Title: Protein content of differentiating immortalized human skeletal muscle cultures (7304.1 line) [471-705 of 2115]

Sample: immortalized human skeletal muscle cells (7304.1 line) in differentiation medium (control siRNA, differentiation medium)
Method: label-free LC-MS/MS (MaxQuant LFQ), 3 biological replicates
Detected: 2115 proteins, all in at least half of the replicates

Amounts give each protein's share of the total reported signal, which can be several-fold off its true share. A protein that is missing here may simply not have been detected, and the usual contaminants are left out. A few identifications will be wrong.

471. RPL13A, Large ribosomal subunit protein uL13	0.028%
472. TPR, Nucleoprotein TPR	0.028%
473. HUWE1, E3 ubiquitin-protein ligase HUWE1	0.028%
474. PARVA, Alpha-parvin	0.028%
475. RPL12, Large ribosomal subunit protein uL11	0.027%
476. PFKL, ATP-dependent 6-phosphofructokinase, liver type	0.027%
477. DBNL, Drebrin-like protein	0.027%
478. TXNDC17, Thioredoxin domain-containing protein 17	0.027%
479. MARS1, Methionine--tRNA ligase, cytoplasmic	0.027%
480. AK1, Adenylate kinase isoenzyme 1	0.027%
481. HSPH1, Heat shock protein 105 kDa	0.027%
482. CALM3/CALM2/CALM1, Calmodulin-3	0.027%
483. PDLIM5, PDZ and LIM domain protein 5	0.027%
484. RO60, RNA-binding protein RO60	0.027%
485. PSMC3, 26S proteasome regulatory subunit 6A	0.027%
486. RPS15A, Small ribosomal subunit protein uS8	0.026%
487. RPL24, Large ribosomal subunit protein eL24	0.026%
488. EIF3F, Eukaryotic translation initiation factor 3 subunit F	0.026%
489. VAPA, Vesicle-associated membrane protein-associated protein A	0.026%
490. TARS1, Threonine--tRNA ligase 1, cytoplasmic	0.026%
491. AKR1A1, Aldo-keto reductase family 1 member A1	0.026%
492. DPP3, Dipeptidyl peptidase 3	0.026%
493. GYS1, Glycogen [starch] synthase, muscle	0.026%
494. CYB5R1, NADH-cytochrome b5 reductase 1	0.026%
495. DHX9, ATP-dependent RNA helicase A	0.026%
496. PDCD5, Programmed cell death protein 5	0.026%
497. AK4, Adenylate kinase 4, mitochondrial	0.025%
498. TNPO1, Transportin-1	0.025%
499. ALDH9A1, 4-trimethylaminobutyraldehyde dehydrogenase	0.025%
500. ELOC, Elongin-C	0.025%
501. CAPN1, Calpain-1 catalytic subunit	0.025%
502. CMPK1, UMP-CMP kinase	0.025%
503. RHOA, Transforming protein RhoA	0.025%
504. SBDS, Ribosome maturation protein SBDS	0.025%
505. POR, NADPH--cytochrome P450 reductase	0.025%
506. HMGB3, High mobility group protein B3	0.025%
507. NEXN, Nexilin	0.025%
508. IPO7, Importin-7	0.025%
509. DBN1, Drebrin	0.025%
510. ESYT1, Extended synaptotagmin-1	0.025%
511. EZR, Ezrin	0.025%
512. TXN, Thioredoxin	0.025%
513. DNAJB4, DnaJ homolog subfamily B member 4	0.025%
514. DCTN1, Dynactin subunit 1	0.025%
515. PRDX2, Peroxiredoxin-2	0.025%
516. DDX5, Probable ATP-dependent RNA helicase DDX5	0.024%
517. DNAJA1, DnaJ homolog subfamily A member 1	0.024%
518. CDK4, Cyclin-dependent kinase 4	0.024%
519. PPP1CB, Serine/threonine-protein phosphatase PP1-beta catalytic subunit	0.024%
520. ARPC1B, Actin-related protein 2/3 complex subunit 1B	0.024%
521. RPS11, Small ribosomal subunit protein uS17	0.024%
522. ARHGEF2, Rho guanine nucleotide exchange factor 2	0.024%
523. ITGA7, Integrin alpha-7	0.024%
524. MIF, Macrophage migration inhibitory factor	0.024%
525. MAPK1, Mitogen-activated protein kinase 1	0.024%
526. KARS1, Lysine--tRNA ligase	0.024%
527. QARS1, Glutamine--tRNA ligase	0.024%
528. MRPL44, Large ribosomal subunit protein mL44	0.024%, seen in 2 of 3
529. USP5, Ubiquitin carboxyl-terminal hydrolase 5	0.024%
530. RSU1, Ras suppressor protein 1	0.024%
531. PSMD12, 26S proteasome non-ATPase regulatory subunit 12	0.024%
532. HADHB, Trifunctional enzyme subunit beta, mitochondrial	0.024%
533. ECH1, Delta(3,5)-Delta(2,4)-dienoyl-CoA isomerase, mitochondrial	0.023%
534. ACTR1A, Alpha-centractin	0.023%
535. MTPN, Myotrophin	0.023%
536. MARCKS, Myristoylated alanine-rich C-kinase substrate	0.023%
537. G3BP1, Ras GTPase-activating protein-binding protein 1	0.023%
538. EFHD2, EF-hand domain-containing protein D2	0.023%
539. FARSB, Phenylalanine--tRNA ligase beta subunit	0.023%
540. PPP5C, Serine/threonine-protein phosphatase 5	0.023%
541. ANP32B, Acidic leucine-rich nuclear phosphoprotein 32 family member B	0.023%
542. SH3GL1, Endophilin-A2	0.023%
543. RPL31, Large ribosomal subunit protein eL31	0.023%
544. USP14, Ubiquitin carboxyl-terminal hydrolase 14	0.023%
545. RUVBL1, RuvB-like 1	0.022%
546. PSMB2, Proteasome subunit beta type-2	0.022%
547. MYL1, Myosin light chain 1/3, skeletal muscle isoform	0.022%
548. RAB14, Ras-related protein Rab-14	0.022%
549. GART, Trifunctional purine biosynthetic protein adenosine-3	0.022%
550. COLGALT1, Procollagen galactosyltransferase 1	0.022%
551. RRBP1, Ribosome-binding protein 1	0.022%
552. PHB2, Prohibitin-2	0.022%
553. TFRC, Transferrin receptor protein 1	0.022%
554. PPA1, Inorganic pyrophosphatase	0.022%
555. MYH7, Myosin-7	0.022%
556. ETFA, Electron transfer flavoprotein subunit alpha, mitochondrial	0.022%
557. TMED10, Transmembrane emp24 domain-containing protein 10	0.022%
558. CFL2, Cofilin-2	0.022%
559. PDAP1, 28 kDa heat- and acid-stable phosphoprotein	0.022%
560. MYOF, Myoferlin	0.022%
561. PBXIP1, Pre-B-cell leukemia transcription factor-interacting protein 1	0.022%
562. DLST, Dihydrolipoyllysine-residue succinyltransferase component of 2-oxoglutarate dehydrogenase complex, mitochondrial	0.022%
563. RPL29, Large ribosomal subunit protein eL29	0.022%
564. NSFL1C, NSFL1 cofactor p47	0.022%
565. PSMD8, 26S proteasome non-ATPase regulatory subunit 8	0.022%
566. ARPC3, Actin-related protein 2/3 complex subunit 3	0.022%
567. CPNE1, Copine-1	0.022%
568. CORO7, Coronin-7	0.022%
569. TARDBP, TAR DNA-binding protein 43	0.022%
570. MYBPH, Myosin-binding protein H	0.022%
571. SCRN1, Secernin-1	0.021%
572. SET/SETSIP, Protein SET	0.021%
573. RPS15, Small ribosomal subunit protein uS19	0.021%
574. AK2, Adenylate kinase 2, mitochondrial	0.021%
575. TPP1, Tripeptidyl-peptidase 1	0.021%
576. RCC2, Protein RCC2	0.021%
577. UBE2L3, Ubiquitin-conjugating enzyme E2 L3	0.021%
578. PRKACA, cAMP-dependent protein kinase catalytic subunit alpha	0.021%
579. GOT1, Aspartate aminotransferase, cytoplasmic	0.021%
580. MYH10, Myosin-10	0.021%
581. EIF3G, Eukaryotic translation initiation factor 3 subunit G	0.021%
582. CTNNA1, Catenin alpha-1	0.021%
583. ARPC5, Actin-related protein 2/3 complex subunit 5	0.021%
584. NUDT5, ADP-sugar pyrophosphatase	0.021%
585. VASP, Vasodilator-stimulated phosphoprotein	0.021%
586. UBA2, SUMO-activating enzyme subunit 2	0.02%
587. DDX6, Probable ATP-dependent RNA helicase DDX6	0.02%
588. RPL34, Large ribosomal subunit protein eL34	0.02%
589. RPL23, Large ribosomal subunit protein uL14	0.02%
590. SAR1A, Small COPII coat GTPase SAR1A	0.02%
591. CDK1, Cyclin-dependent kinase 1	0.02%
592. ANXA11, Annexin A11	0.02%
593. ACAT1, Acetyl-CoA acetyltransferase, mitochondrial	0.02%
594. EPB41L2, Band 4.1-like protein 2	0.02%
595. APRT, Adenine phosphoribosyltransferase	0.02%
596. RPS27, Small ribosomal subunit protein eS27	0.02%
597. CSTB, Cystatin-B	0.02%
598. ATP5PB, ATP synthase peripheral stalk subunit b, mitochondrial	0.02%
599. PCMT1, Protein-L-isoaspartate(D-aspartate) O-methyltransferase	0.02%
600. RCN3, Reticulocalbin-3	0.02%
601. EIF3D, Eukaryotic translation initiation factor 3 subunit D	0.02%
602. RAB2A, Ras-related protein Rab-2A	0.019%
603. EIF3E, Eukaryotic translation initiation factor 3 subunit E	0.019%
604. DYNLL1/DYNLL2, Dynein light chain 1, cytoplasmic	0.019%
605. NUDT21, Cleavage and polyadenylation specificity factor subunit 5	0.019%
606. MRC2, C-type mannose receptor 2	0.019%
607. NSF, Vesicle-fusing ATPase	0.019%
608. HARS1, Histidine--tRNA ligase, cytoplasmic	0.019%
609. RPL10, Large ribosomal subunit protein uL16	0.019%
610. ATP5F1C, ATP synthase F(1) complex subunit gamma, mitochondrial	0.019%
611. PTMS, Parathymosin	0.019%
612. QKI, KH domain-containing RNA-binding protein QKI	0.019%
613. RPL32, Large ribosomal subunit protein eL32	0.019%
614. VDAC2, Non-selective voltage-gated ion channel VDAC2	0.019%
615. LIMA1, LIM domain and actin-binding protein 1	0.019%
616. SCP2, Sterol carrier protein 2	0.019%
617. ERGIC1, Endoplasmic reticulum-Golgi intermediate compartment protein 1	0.019%
618. RAB7A, Ras-related protein Rab-7a	0.018%
619. PGLS, 6-phosphogluconolactonase	0.018%
620. SGTA, Small glutamine-rich tetratricopeptide repeat-containing protein alpha	0.018%
621. MAP1A, Microtubule-associated protein 1A	0.018%
622. PSMD4, 26S proteasome non-ATPase regulatory subunit 4	0.018%
623. PSMB3, Proteasome subunit beta type-3	0.018%
624. HNRNPF, Heterogeneous nuclear ribonucleoprotein F	0.018%
625. LTA4H, Leukotriene A-4 hydrolase	0.018%
626. PAK2, Serine/threonine-protein kinase PAK 2	0.018%
627. CYFIP1, Cytoplasmic FMR1-interacting protein 1	0.018%
628. RAB10, Ras-related protein Rab-10	0.018%
629. GSPT1/GSPT2, Eukaryotic peptide chain release factor GTP-binding subunit ERF3A	0.018%
630. EIF1AX/EIF1AY, Eukaryotic translation initiation factor 1A, X-chromosomal	0.018%
631. SCARB2, Lysosome membrane protein 2	0.018%
632. IDH1, Isocitrate dehydrogenase [NADP] cytoplasmic	0.018%
633. MAP1B, Microtubule-associated protein 1B	0.018%
634. GPX1, Glutathione peroxidase 1	0.017%
635. DSTN, Destrin	0.017%
636. ECPAS, Proteasome adapter and scaffold protein ECM29	0.017%
637. PSMD6, 26S proteasome non-ATPase regulatory subunit 6	0.017%
638. DLD, Dihydrolipoyl dehydrogenase, mitochondrial	0.017%
639. COL1A2, Collagen alpha-2(I) chain	0.017%
640. ARL3, ADP-ribosylation factor-like protein 3	0.017%
641. RPS12, Small ribosomal subunit protein eS12	0.017%
642. USP9X, Ubiquitin carboxyl-terminal hydrolase 9X	0.017%
643. CDC37, Hsp90 co-chaperone Cdc37	0.017%
644. DNM1L, Dynamin-1-like protein	0.017%
645. DNM2, Dynamin-2	0.017%
646. SSBP1, Single-stranded DNA-binding protein, mitochondrial	0.017%
647. TMEM109, Voltage-gated monoatomic cation channel TMEM109	0.017%
648. PSMC1, 26S proteasome regulatory subunit 4	0.017%
649. SRM, Spermidine synthase	0.017%
650. FTH1, Ferritin heavy chain	0.017%
651. PDCD4, Programmed cell death protein 4	0.017%
652. PAFAH1B2, Platelet-activating factor acetylhydrolase IB subunit alpha2	0.017%
653. AGPS, Alkyldihydroxyacetonephosphate synthase, peroxisomal	0.017%
654. SUB1, Activated RNA polymerase II transcriptional coactivator p15	0.017%
655. STT3A, Dolichyl-diphosphooligosaccharide--protein glycosyltransferase subunit STT3A	0.017%
656. TNNI1, Troponin I, slow skeletal muscle	0.017%
657. EIF4E, Eukaryotic translation initiation factor 4E	0.016%
658. MRPL12, Large ribosomal subunit protein bL12m	0.016%
659. CRYAB, Alpha-crystallin B chain	0.016%
660. ETFB, Electron transfer flavoprotein subunit beta	0.016%
661. TMEM43, Transmembrane protein 43	0.016%
662. RPL35A, Large ribosomal subunit protein eL33	0.016%
663. NANS, N-acetylneuraminate-9-phosphate synthase	0.016%
664. FAM114A1, Protein NOXP20	0.016%
665. PHB1, Prohibitin 1	0.016%
666. BANF1, Barrier-to-autointegration factor	0.016%
667. NAP1L4, Nucleosome assembly protein 1-like 4	0.016%
668. AP2M1, AP-2 complex subunit mu	0.016%
669. NCAM1, Neural cell adhesion molecule 1	0.016%
670. RAB5C, Ras-related protein Rab-5C	0.016%
671. PFN2, Profilin-2	0.016%
672. REEP5, Receptor expression-enhancing protein 5	0.016%
673. SRRT, Serrate RNA effector molecule homolog	0.016%
674. XPNPEP1, Xaa-Pro aminopeptidase 1	0.016%
675. PCYOX1, Prenylcysteine oxidase 1	0.016%
676. KLC1, Kinesin light chain 1	0.016%
677. RPS17, Small ribosomal subunit protein eS17	0.016%
678. AP2A2, AP-2 complex subunit alpha-2	0.016%
679. GFPT1, Glutamine--fructose-6-phosphate aminotransferase [isomerizing] 1	0.016%
680. BTF3, Transcription factor BTF3	0.016%
681. NUCB1, Nucleobindin-1	0.016%
682. LRRC47, Leucine-rich repeat-containing protein 47	0.016%
683. COPS2, COP9 signalosome complex subunit 2	0.016%
684. RTCB, RNA-splicing ligase RtcB homolog	0.015%
685. COPS4, COP9 signalosome complex subunit 4	0.015%
686. SRPRB, Signal recognition particle receptor subunit beta	0.015%
687. RPS24, Small ribosomal subunit protein eS24	0.015%
688. NEDD8, Ubiquitin-like protein NEDD8	0.015%
689. CLTA, Clathrin light chain A	0.015%
690. CTNNB1, Catenin beta-1	0.015%
691. EIF3M, Eukaryotic translation initiation factor 3 subunit M	0.015%
692. SNRPD1, Small nuclear ribonucleoprotein Sm D1	0.015%
693. NUTF2, Nuclear transport factor 2	0.015%
694. DYNC1LI2, Cytoplasmic dynein 1 light intermediate chain 2	0.015%
695. BUB3, Mitotic checkpoint protein BUB3	0.015%
696. STAT1, Signal transducer and activator of transcription 1-alpha/beta	0.015%
697. ATOX1, Copper transport protein ATOX1	0.015%
698. SEC24C, Protein transport protein Sec24C	0.015%
699. TRAP1, Heat shock protein 75 kDa, mitochondrial	0.015%
700. SF3B3, Splicing factor 3B subunit 3	0.015%
701. PPP2CA, Serine/threonine-protein phosphatase 2A catalytic subunit alpha isoform	0.015%
702. SEC24D, Protein transport protein Sec24D	0.015%
703. DECR1, 2,4-dienoyl-CoA reductase [(3E)-enoyl-CoA-producing], mitochondrial	0.015%
704. DDX3X/DDX3Y, ATP-dependent RNA helicase DDX3X	0.015%
705. DDAH2, Putative hydrolase DDAH2	0.015%